amt – Aminomethyltransferase, Danio rerio [Q5XJA4]

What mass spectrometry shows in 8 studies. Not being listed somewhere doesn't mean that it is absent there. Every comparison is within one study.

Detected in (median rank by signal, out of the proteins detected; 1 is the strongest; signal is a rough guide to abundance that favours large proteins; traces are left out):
* liver	no. 160 of 3000 (2 studies, 110 to 210)
* testis	no. 470 of 1100 (1 study)
* larva	no. 1100 of 6000 (1 study)
* larval trunk	no. 1900 of 5700 (1 study)
* sperm	no. 1800 of 4700 (1 study)
* endothelial cells	no. 1400 of 2000 (1 study)
* atrium	no. 2700 of 5300 (1 study)
* ventricle	no. 2700 of 5000 (1 study)
* PAC2 cells	no. 3200 of 6400 (1 study)